## RPS14 (Small ribosomal subunit protein uS11) in Oryctolagus cuniculus [G1T1F0]

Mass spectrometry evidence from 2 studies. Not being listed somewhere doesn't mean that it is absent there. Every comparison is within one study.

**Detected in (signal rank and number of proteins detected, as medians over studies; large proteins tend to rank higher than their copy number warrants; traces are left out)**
liver (Oryctolagus cuniculus with Rabbit haemorrhagic disease virus) [#420 of 1200 (1 study)]
liver [#490 of 1100 (1 study)]
heart left ventricle [#1700 of 4300 (1 study)]